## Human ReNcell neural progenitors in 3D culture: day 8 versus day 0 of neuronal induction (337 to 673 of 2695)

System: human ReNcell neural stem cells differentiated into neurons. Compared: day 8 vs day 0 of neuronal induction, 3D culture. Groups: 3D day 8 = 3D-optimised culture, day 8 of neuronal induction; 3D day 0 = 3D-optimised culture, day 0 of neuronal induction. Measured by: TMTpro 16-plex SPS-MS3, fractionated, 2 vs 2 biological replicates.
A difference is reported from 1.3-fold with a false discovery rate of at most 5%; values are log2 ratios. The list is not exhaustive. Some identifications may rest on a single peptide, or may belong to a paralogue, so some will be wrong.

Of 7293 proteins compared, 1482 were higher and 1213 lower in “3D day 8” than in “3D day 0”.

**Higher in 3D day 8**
Glutamate dehydrogenase 1, mitochondrial (GLUD1): +1.5, q=0.01; Neprilysin (MME): +1.5, q=0.01; Epoxide hydrolase 1 (EPHX1): +1.5, q=0.01; Flavin reductase (NADPH) (BLVRB): +1.5, q=0.01; Leucine-rich repeat-containing protein 17 (LRRC17): +1.5, q=0.01; Beta-1-syntrophin (SNTB1): +1.5, q=0.01; Glutathione S-transferase Mu 2 (GSTM2): +1.5, q=0.01; C-type lectin domain family 18 member B (CLEC18B): +1.5, q=0.01; Ras-related GTP-binding protein D (RRAGD): +1.5, q=0.01; Integrin alpha-7 (ITGA7): +1.5, q=0.01; Adenylate kinase 7 (AK7): +1.5, q=0.01; Reticulon-3 (RTN3): +1.5, q=0.02; Protein CBFA2T2 (CBFA2T2): +1.5, q=0.01; CD166 antigen (ALCAM): +1.5, q=0.01; 2'-5'-oligoadenylate synthase 3 (OAS3): +1.5, q=0.01; Four and a half LIM domains protein 1 (FHL1): +1.5, q=0.01; Protocadherin-7 (PCDH7): +1.5, q=0.01; Bifunctional heparan sulfate N-deacetylase/N-sulfotransferase 3 (NDST3): +1.5, q=0.01; FYVE, RhoGEF and PH domain-containing protein 3 (FGD3): +1.5, q=0.01.
Sodium/potassium-transporting ATPase subunit alpha-3 (ATP1A3): +1.5, q=0.01; Kinesin-like protein KIF23 (KIF23): +1.4, q=0.01; Spermatogenesis-associated protein 21 (SPATA21): +1.4, q=0.01; Heparan sulfate glucosamine 3-O-sulfotransferase 3B1 (HS3ST3B1): +1.4, q=0.01; Raftlin-2 (RFTN2): +1.4, q=0.01; All-trans-retinol dehydrogenase [NAD(+)] ADH7 (ADH7): +1.4, q=0.01; Heparan sulfate glucosamine 3-O-sulfotransferase 2 (HS3ST2): +1.4, q=0.01; Guanylate cyclase soluble subunit beta-1 (GUCY1B1): +1.4, q=0.02; BTB/POZ domain-containing protein KCTD21 (KCTD21): +1.4, q=0.01; Protein FAM186B (FAM186B): +1.4, q=0.01; Divergent protein kinase domain 1C (DIPK1C): +1.4, q=0.01; Brain acid soluble protein 1 (BASP1): +1.4, q=0.02; Sialate O-acetylesterase (SIAE): +1.4, q=0.01; Cadherin-related family member 1 (CDHR1): +1.4, q=0.01; Angiopoietin-related protein 4 (ANGPTL4): +1.4, q=0.01; Activin receptor type-2B (ACVR2B): +1.4, q=0.01; Antiviral innate immune response effector IFIT1 (IFIT1): +1.4, q=0.01; Complement C3 (C3): +1.4, q=0.01; Fibroblast growth factor receptor 2 (FGFR2): +1.4, q=0.01.
Histone acetyltransferase KAT5 (KAT5): +1.4, q=0.01; Ras-related protein Rab-30 (RAB30): +1.4, q=0.01; Centrosomal protein of 290 kDa (CEP290): +1.4, q=0.01; Laminin subunit beta-1 (LAMB1): +1.4, q=0.01; Protocadherin-9 (PCDH9): +1.4, q=0.01; Rac GTPase-activating protein 1 (RACGAP1): +1.4, q=0.01; Cyclin-dependent kinase 4 inhibitor C (CDKN2C): +1.4, q=0.01; Divergent protein kinase domain 2A (DIPK2A): +1.4, q=0.01; Laminin subunit gamma-1 (LAMC1): +1.4, q=0.01; Choline transporter-like protein 1 (SLC44A1): +1.4, q=0.02; Thiol S-methyltransferase TMT1A (TMT1A): +1.4, q=0.01; Tubulointerstitial nephritis antigen-like (TINAGL1): +1.4, q=0.03; Alpha-N-acetylgalactosaminidase (NAGA): +1.4, q=0.01; Astrocytic phosphoprotein PEA-15 (PEA15): +1.4, q=0.01; Dipeptidyl peptidase 2 (DPP7): +1.4, q=0.01; Integrin beta-8 (ITGB8): +1.4, q=0.01; N(G),N(G)-dimethylarginine dimethylaminohydrolase 1 (DDAH1): +1.4, q=0.01; Carbonic anhydrase 14 (CA14): +1.4, q=0.01; Syntabulin (SYBU): +1.4, q=0.01.
Glycine amidinotransferase, mitochondrial (GATM): +1.4, q=0.01; Ras GTPase-activating protein 4 (RASA4): +1.4, q=0.01; CD9 antigen (CD9): +1.4, q=0.02; Biotinidase (BTD): +1.4, q=0.04; Insulin-like growth factor-binding protein 7 (IGFBP7): +1.4, q=0.02; Peroxisomal carnitine O-octanoyltransferase (CROT): +1.3, q=0.02; Golgin-45 (BLZF1): +1.3, q=0.01; Serine racemase (SRR): +1.3, q=0.02; Arginase-1 (ARG1): +1.3, q=0.02; Fructosamine-3-kinase (FN3K): +1.3, q=0.01; Activin receptor type-2A (ACVR2A): +1.3, q=0.01; Cocaine esterase (CES2): +1.3, q=0.01; Lysosomal Pro-X carboxypeptidase (PRCP): +1.3, q=0.01; Guanine nucleotide exchange factor DBS (MCF2L): +1.3, q=0.01; Chordin-like protein 1 (CHRDL1): +1.3, q=0.01; Collagen alpha-3(VI) chain (COL6A3): +1.3, q=0.01; Prostaglandin F2 receptor negative regulator (PTGFRN): +1.3, q=0.01; LYR motif-containing protein 9 (LYRM9): +1.3, q=0.01; Laminin subunit alpha-1 (LAMA1): +1.3, q=0.01.
Delta-1-pyrroline-5-carboxylate dehydrogenase, mitochondrial (ALDH4A1): +1.3, q=0.01; Nucleoredoxin (NXN): +1.3, q=0.01; Epididymis-specific alpha-mannosidase (MAN2B2): +1.3, q=0.01; Endonuclease/exonuclease/phosphatase family domain-containing protein 1 (EEPD1): +1.3, q=0.01; Tetraspanin-5 (TSPAN5): +1.3, q=0.02; Tyrosine-protein kinase JAK2 (JAK2): +1.3, q=0.01; Metallothionein-1F (MT1F): +1.3, q=0.01; Beta-1,3-N-acetylglucosaminyltransferase lunatic fringe (LFNG): +1.3, q=0.01; Versican core protein (VCAN): +1.3, q=0.01; Integrin alpha-6 (ITGA6): +1.3, q=0.01; Rho guanine nucleotide exchange factor 10-like protein (ARHGEF10L): +1.3, q=0.01; Dihydropyrimidinase-related protein 1 (CRMP1): +1.3, q=0.01; 1-acyl-sn-glycerol-3-phosphate acyltransferase gamma (AGPAT3): +1.3, q=0.01; Ephrin-B3 (EFNB3): +1.3, q=0.02; Metalloproteinase inhibitor 3 (TIMP3): +1.3, q=0.01; Phosphatidate cytidylyltransferase 2 (CDS2): +1.3, q=0.01; Aldehyde dehydrogenase, mitochondrial (ALDH2): +1.3, q=0.01; Sodium/potassium-transporting ATPase subunit beta-2 (ATP1B2): +1.3, q=0.01; Di-N-acetylchitobiase (CTBS): +1.3, q=0.01.
Transmembrane protein 132E (TMEM132E): +1.3, q=0.02; Alanine aminotransferase 2 (GPT2): +1.3, q=0.01; Ensconsin (MAP7): +1.3, q=0.01; Monoacylglycerol lipase ABHD6 (ABHD6): +1.3, q=0.01; Interferon-induced protein with tetratricopeptide repeats 3 (IFIT3): +1.3, q=0.02; E3 ubiquitin-protein ligase MSL2 (MSL2): +1.3, q=0.01; Catenin delta-2 (CTNND2): +1.3, q=0.01; Early estrogen-induced gene 1 protein (EEIG1): +1.3, q=0.01; Alpha-tubulin N-acetyltransferase 1 (ATAT1): +1.3, q=0.01; Lambda-crystallin homolog (CRYL1): +1.3, q=0.01; Dihydropyrimidinase-related protein 4 (DPYSL4): +1.3, q=0.01; Protein broad-minded (TBC1D32): +1.3, q=0.01; Teneurin-4 (TENM4): +1.3, q=0.04; Myelin proteolipid protein (PLP1): +1.3, q=0.01; Fructose-bisphosphate aldolase C (ALDOC): +1.3, q=0.01; Ketimine reductase mu-crystallin (CRYM): +1.3, q=0.01; Sialate:O-sulfotransferase 1 (WSCD1): +1.3, q=0.02; 3-hydroxyisobutyrate dehydrogenase, mitochondrial (HIBADH): +1.3, q=0.01; Thrombospondin-1 (THBS1): +1.3, q=0.01.
OTU domain-containing protein 1 (OTUD1): +1.3, q=0.01; Cholesterol transporter ABCA5 (ABCA5): +1.3, q=0.02; COUP transcription factor 1 (NR2F1): +1.3, q=0.01; Stonin-2 (STON2): +1.3, q=0.01; Phospholysine phosphohistidine inorganic pyrophosphate phosphatase (LHPP): +1.3, q=0.01; Rho-related GTP-binding protein RhoE (RND3): +1.3, q=0.01; DBH-like monooxygenase protein 1 (MOXD1): +1.2, q=0.01; Very low-density lipoprotein receptor (VLDLR): +1.2, q=0.02; Atlastin-1 (ATL1): +1.2, q=0.01; Ectonucleotide pyrophosphatase/phosphodiesterase family member 5 (ENPP5): +1.2, q=0.02; Mammalian ependymin-related protein 1 (EPDR1): +1.2, q=0.01; Immunoglobulin-like domain-containing receptor 2 (ILDR2): +1.2, q=0.03; Serine/threonine-protein kinase Nek11 (NEK11): +1.2, q=0.01; Krev interaction trapped protein 1 (KRIT1): +1.2, q=0.01; Lysophospholipase D GDPD1 (GDPD1): +1.2, q=0.01; Low-density lipoprotein receptor-related protein 2 (LRP2): +1.2, q=0.01; 1-phosphatidylinositol 4,5-bisphosphate phosphodiesterase delta-3 (PLCD3): +1.2, q=0.01; Sestrin-3 (SESN3): +1.2, q=0.01; Complexin-1 (CPLX1): +1.2, q=0.02.
Lipoamide acyltransferase component of branched-chain alpha-keto acid dehydrogenase complex, mitochondrial (DBT): +1.2, q=0.01; BBSome complex member BBS4 (BBS4): +1.2, q=0.01; EMILIN-1 (EMILIN1): +1.2, q=0.02; Betaine--homocysteine S-methyltransferase 1 (BHMT): +1.2, q=0.02; MOB kinase activator 3B (MOB3B): +1.2, q=0.02; 85/88 kDa calcium-independent phospholipase A2 (PLA2G6): +1.2, q=0.01; NLR family member X1 (NLRX1): +1.2, q=0.01; Glutathione S-transferase A4 (GSTA4): +1.2, q=0.01; VPS9 domain-containing protein 1 (VPS9D1): +1.2, q=0.02; Laminin subunit alpha-2 (LAMA2): +1.2, q=0.01; Receptor-type tyrosine-protein phosphatase epsilon (PTPRE): +1.2, q=0.01; Ras-related protein Rab-6B (RAB6B): +1.2, q=0.01; Sphingosine kinase 2 (SPHK2): +1.2, q=0.01; Protocadherin Fat 3 (FAT3): +1.2, q=0.01; Serine/threonine-protein kinase BRSK2 (BRSK2): +1.2, q=0.02; Lethal(2) giant larvae protein homolog 1 (LLGL1): +1.2, q=0.02; Proto-oncogene tyrosine-protein kinase Src (SRC): +1.2, q=0.01; Syntenin-1 (SDCBP): +1.2, q=0.02; Sideroflexin-5 (SFXN5): +1.2, q=0.01.
Paralemmin-1 (PALM): +1.2, q=0.01; Heat shock protein beta-8 (HSPB8): +1.2, q=0.02; Sperm-associated antigen 1 (SPAG1): +1.2, q=0.01; Phenazine biosynthesis-like domain-containing protein (PBLD): +1.2, q=0.02; N-sulphoglucosamine sulphohydrolase (SGSH): +1.2, q=0.01; NAD-dependent protein deacetylase sirtuin-2 (SIRT2): +1.2, q=0.05; Protocadherin beta-9 (PCDHB9): +1.2, q=0.01; Transcription factor RFX4 (RFX4): +1.2, q=0.01; Pyruvate carboxylase, mitochondrial (PC): +1.2, q=0.03; Lipoprotein lipase (LPL): +1.2, q=0.02; Muscular LMNA-interacting protein (MLIP): +1.2, q=0.01; Trimethyllysine dioxygenase, mitochondrial (TMLHE): +1.2, q=0.01; ADP-ribose glycohydrolase MACROD2 (MACROD2): +1.2, q=0.02; Phosphoprotein associated with glycosphingolipid-enriched microdomains 1 (PAG1): +1.2, q=0.01; C-Jun-amino-terminal kinase-interacting protein 3 (MAPK8IP3): +1.2, q=0.01; Laminin subunit beta-2 (LAMB2): +1.2, q=0.01; Tripeptidyl-peptidase 1 (TPP1): +1.2, q=0.02.

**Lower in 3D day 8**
E3 ubiquitin-protein ligase ZFP91 (ZFP91): -1.0, q=0.01; AN1-type zinc finger protein 5 (ZFAND5): -1.0, q=0.01; Coiled-coil domain-containing protein 12 (CCDC12): -1.0, q=0.02; NADH dehydrogenase [ubiquinone] 1 alpha subcomplex assembly factor 2 (NDUFAF2): -1.0, q=0.01; TATA-binding protein-associated factor 2N (TAF15): -1.0, q=0.01; Centrosomal protein of 170 kDa protein B (CEP170B): -1.0, q=0.02; Kinesin-like protein KIF2C (KIF2C): -1.0, q=0.01; Tetratricopeptide repeat protein 19, mitochondrial (TTC19): -1.0, q=0.02; Calponin-2 (CNN2): -1.0, q=0.02; Voltage-gated delayed rectifier potassium channel KCNH1 (KCNH1): -1.0, q=0.02; Cyclin-K (CCNK): -1.0, q=0.01; Cysteine-rich PDZ-binding protein (CRIPT): -1.0, q=0.01; Leucine zipper protein 1 (LUZP1): -1.0, q=0.02; Plastin-1 (PLS1): -1.0, q=0.01; Protein PRRC2C (PRRC2C): -1.0, q=0.01.
Cyclin-dependent kinase 2-associated protein 1 (CDK2AP1): -1.0, q=0.02; Ubiquitin-conjugating enzyme E2 E1 (UBE2E1): -1.0, q=0.01; Coiled-coil domain-containing protein 137 (CCDC137): -1.0, q=0.01; EKC/KEOPS complex subunit GON7 (GON7): -1.0, q=0.03; Zinc finger E-box-binding homeobox 1 (ZEB1): -1.0, q=0.02; CGG triplet repeat-binding protein 1 (CGGBP1): -1.0, q=0.01; Neurofilament light polypeptide (NEFL): -1.0, q=0.02; Ribonuclease H2 subunit B (RNASEH2B): -1.0, q=0.01; FMR1-interacting protein NUFIP1 (NUFIP1): -1.0, q=0.03; Zinc finger protein 217 (ZNF217): -1.0, q=0.01; Paxillin (PXN): -1.0, q=0.01; DNA replication licensing factor MCM5 (MCM5): -1.0, q=0.01; E3 ubiquitin-protein ligase RNF181 (RNF181): -1.0, q=0.01; Decreased expression in renal and prostate cancer protein (DERPC): -1.0, q=0.04; Homeobox protein Hox-B4 (HOXB4): -1.0, q=0.01.
Centromere protein F (CENPF): -1.0, q=0.02; Ribonuclease H2 subunit C (RNASEH2C): -1.0, q=0.01; Kinetochore protein NDC80 homolog (NDC80): -1.0, q=0.02; Surfeit locus protein 6 (SURF6): -1.0, q=0.01; Anamorsin (CIAPIN1): -1.0, q=0.02; Exostosin-like 3 (EXTL3): -1.0, q=0.01; Cyclin-L2 (CCNL2): -1.0, q=0.02; Exosome complex component RRP41 (EXOSC4): -1.0, q=0.02; Transforming growth factor-beta-induced protein ig-h3 (TGFBI): -1.0, q=0.01; V-type proton ATPase subunit G 1 (ATP6V1G1): -1.0, q=0.02; Pseudouridylate synthase 7 homolog (PUS7): -1.0, q=0.01; Synaptojanin-2 (SYNJ2): -1.0, q=0.01; Nuclear pore complex protein Nup50 (NUP50): -1.0, q=0.01; Beta-galactosidase-1-like protein 2 (GLB1L2): -1.0, q=0.01; Retinoid-inducible serine carboxypeptidase (SCPEP1): -1.0, q=0.02.
Spliceosome-associated protein CWC15 homolog (CWC15): -1.0, q=0.01; PALM2-AKAP2 fusion protein (PALM2AKAP2): -1.0, q=0.02; Biorientation of chromosomes in cell division protein 1-like 1 (BOD1L1): -1.0, q=0.01; Lysosomal acid lipase/cholesteryl ester hydrolase (LIPA): -1.0, q=0.02; ATP-citrate synthase (ACLY): -1.0, q=0.01; Exosome complex component MTR3 (EXOSC6): -1.0, q=0.01; Peptidyl-prolyl cis-trans isomerase NIMA-interacting 4 (PIN4): -1.0, q=0.01; UPF0461 protein C5orf24 (C5orf24): -1.0, q=0.01; Condensin complex subunit 1 (NCAPD2): -1.0, q=0.01; Protein FAN (NSMAF): -1.0, q=0.01; Exosome complex component RRP43 (EXOSC8): -1.0, q=0.01; Cytochrome c (CYCS): -1.0, q=0.04; Notchless protein homolog 1 (NLE1): -1.0, q=0.03; 28S rRNA (cytosine(4447)-C(5))-methyltransferase (NOP2): -1.0, q=0.01; Protein timeless homolog (TIMELESS): -1.0, q=0.01.
Nuclear speckle splicing regulatory protein 1 (NSRP1): -1.0, q=0.01; Protein AF1q (MLLT11): -1.0, q=0.03; Zinc finger protein 787 (ZNF787): -1.0, q=0.02; Transcriptional repressor p66-alpha (GATAD2A): -1.0, q=0.01; Tropomyosin beta chain (TPM2): -1.0, q=0.02; U3 small nucleolar RNA-associated protein 14 homolog A (UTP14A): -1.0, q=0.01; SUMO-conjugating enzyme UBC9 (UBE2I): -0.9, q=0.01; Glutamate-rich WD repeat-containing protein 1 (GRWD1): -0.9, q=0.01; TATA element modulatory factor (TMF1): -0.9, q=0.02; Ubiquitin-like FUBI-ribosomal protein eS30 fusion protein (FAU): -0.9, q=0.01; Probable ATP-dependent RNA helicase DHX37 (DHX37): -0.9, q=0.01; Ankyrin repeat domain-containing protein 40 (ANKRD40): -0.9, q=0.04; Cystathionine beta-synthase-like protein (CBSL): -0.9, q=0.01; Small ribosomal subunit protein mS37 (CHCHD1): -0.9, q=0.01; Protein FAM50A (FAM50A): -0.9, q=0.01.
Homeobox protein engrailed-1 (EN1): -0.9, q=0.02; A-kinase anchor protein 8 (AKAP8): -0.9, q=0.03; Cingulin (CGN): -0.9, q=0.01; Amyloid beta precursor like protein 2 (APLP2): -0.9, q=0.01; Protein N-terminal glutamine amidohydrolase (NTAQ1): -0.9, q=0.04; N-acetylgalactosaminyltransferase 7 (GALNT7): -0.9, q=0.01; BAG family molecular chaperone regulator 4 (BAG4): -0.9, q=0.01; SLAIN motif-containing protein 1 (SLAIN1): -0.9, q=0.02; Alpha-endosulfine (ENSA): -0.9, q=0.01; Nucleolar protein 12 (NOL12): -0.9, q=0.02; Cell death regulator Aven (AVEN): -0.9, q=0.01; DNA-directed RNA polymerase II subunit RPB7 (POLR2G): -0.9, q=0.01; Phosducin-like protein 3 (PDCL3): -0.9, q=0.01; Splicing factor 1 (SF1): -0.9, q=0.01; Glutamyl-tRNA(Gln) amidotransferase subunit B, mitochondrial (GATB): -0.9, q=0.04.
NFATC2-interacting protein (NFATC2IP): -0.9, q=0.02; Nascent polypeptide-associated complex subunit alpha (NACA): -0.9, q=0.03; Glycerol-3-phosphate phosphatase (PGP): -0.9, q=0.01; RNA-binding protein FUS (FUS): -0.9, q=0.03; Protein PRRC1 (PRRC1): -0.9, q=0.01; Mitochondrial fission regulator 1 (MTFR1): -0.9, q=0.02; Myc box-dependent-interacting protein 1 (BIN1): -0.9, q=0.01; SRA stem-loop-interacting RNA-binding protein, mitochondrial (SLIRP): -0.9, q=0.03; Gem-associated protein 6 (GEMIN6): -0.9, q=0.04; Serum response factor-binding protein 1 (SRFBP1): -0.9, q=0.01; Leucine-rich repeat flightless-interacting protein 1 (LRRFIP1): -0.9, q=0.01; Beta-1,4-galactosyltransferase 1 (B4GALT1): -0.9, q=0.01; Cytochrome c oxidase assembly factor 7 (COA7): -0.9, q=0.01; Matrix metalloproteinase-14 (MMP14): -0.9, q=0.01; Ubiquitin-like protein 4A (UBL4A): -0.9, q=0.01.
Steroid receptor RNA activator 1 (SRA1): -0.9, q=0.04; Small ribosomal subunit protein eS28 (RPS28): -0.9, q=0.01; Cytotoxic granule associated RNA binding protein TIA1 (TIA1): -0.9, q=0.01; BUD13 homolog (BUD13): -0.9, q=0.02; Small ribosomal subunit protein eS19 (RPS19): -0.9, q=0.01; DnaJ homolog subfamily C member 21 (DNAJC21): -0.9, q=0.02; Polyglutamine-binding protein 1 (PQBP1): -0.9, q=0.01; Deoxyuridine 5'-triphosphate nucleotidohydrolase, mitochondrial (DUT): -0.9, q=0.01; Pleiotropic regulator 1 (PLRG1): -0.9, q=0.02; Alpha-actinin-1 (ACTN1): -0.9, q=0.01; 45 kDa calcium-binding protein (SDF4): -0.9, q=0.01; Microtubule nucleation factor SSNA1 (SSNA1): -0.9, q=0.02; Nuclear autoantigenic sperm protein (NASP): -0.9, q=0.01; Transcription factor ETV6 (ETV6): -0.9, q=0.01; Sentrin-specific protease 6 (SENP6): -0.9, q=0.03.
UDP-N-acetylhexosamine pyrophosphorylase (UAP1): -0.9, q=0.01; Ribosome assembly protein METTL17, mitochondrial (METTL17): -0.9, q=0.01; Tumor protein D52 (TPD52): -0.9, q=0.01; DNA polymerase epsilon subunit 3 (POLE3): -0.9, q=0.01; Cell division cycle protein 20 homolog (CDC20): -0.9, q=0.01; 1-phosphatidylinositol 4,5-bisphosphate phosphodiesterase epsilon-1 (PLCE1): -0.9, q=0.01; Cysteine and glycine-rich protein 2 (CSRP2): -0.9, q=0.01; FMR1-interacting protein NUFIP2 (NUFIP2): -0.9, q=0.01; DNA repair protein XRCC4 (XRCC4): -0.9, q=0.01; Prefoldin subunit 3 (VBP1): -0.9, q=0.01; Thioredoxin-like protein 4A (TXNL4A): -0.9, q=0.02; Enhancer of rudimentary homolog (ERH): -0.9, q=0.01; Pleckstrin homology-like domain family B member 1 (PHLDB1): -0.9, q=0.01; Calsyntenin-1 (CLSTN1): -0.9, q=0.01; Alpha-1,6-mannosylglycoprotein 6-beta-N-acetylglucosaminyltransferase A (MGAT5): -0.9, q=0.03.
Cyclin-A2 (CCNA2): -0.9, q=0.01; SERPINE1 mRNA-binding protein 1 (SERBP1): -0.9, q=0.01; Large ribosomal subunit protein uL23 (RPL23A): -0.9, q=0.01; Ras GTPase-activating protein-binding protein 1 (G3BP1): -0.9, q=0.01; Coiled-coil domain-containing protein 50 (CCDC50): -0.9, q=0.01; Core-binding factor subunit beta (CBFB): -0.9, q=0.01; Transcription factor 4 (TCF4): -0.9, q=0.04; Zinc phosphodiesterase ELAC protein 2 (ELAC2): -0.9, q=0.01; Oxygen-dependent coproporphyrinogen-III oxidase, mitochondrial (CPOX): -0.9, q=0.01; cAMP-dependent protein kinase type I-beta regulatory subunit (PRKAR1B): -0.9, q=0.01; Ribosome-binding protein 1 (RRBP1): -0.9, q=0.01; Protein capicua homolog (CIC): -0.9, q=0.01; G-patch domain and KOW motifs-containing protein (GPKOW): -0.9, q=0.03; Dihydrofolate reductase (DHFR): -0.9, q=0.03; DNA polymerase epsilon subunit 4 (POLE4): -0.9, q=0.01.
Nucleolin (NCL): -0.9, q=0.02; AN1-type zinc finger protein 6 (ZFAND6): -0.9, q=0.02; Ubiquitin-conjugating enzyme E2 S (UBE2S): -0.9, q=0.01; Protein S100-A6 (S100A6): -0.9, q=0.01; Small nuclear ribonucleoprotein G (SNRPG): -0.9, q=0.04; E3 ubiquitin-protein ligase RNF113A (RNF113A): -0.9, q=0.01; Small ribosomal subunit protein uS14 (RPS29): -0.9, q=0.04; Cysteine-rich protein 2 (CRIP2): -0.9, q=0.01; Ribosome biogenesis protein BOP1 (BOP1): -0.9, q=0.01; TNF receptor-associated factor 4 (TRAF4): -0.9, q=0.02; Transcription initiation factor IIA subunit 1 (GTF2A1): -0.9, q=0.01; Ras-responsive element-binding protein 1 (RREB1): -0.9, q=0.04; Akirin-2 (AKIRIN2): -0.9, q=0.04; Oligoribonuclease, mitochondrial (REXO2): -0.9, q=0.02; Plastin-3 (PLS3): -0.9, q=0.01.
General transcription factor IIH subunit 5 (GTF2H5): -0.9, q=0.01; Protein Dr1 (DR1): -0.9, q=0.01; Nuclear receptor coactivator 7 (NCOA7): -0.9, q=0.01.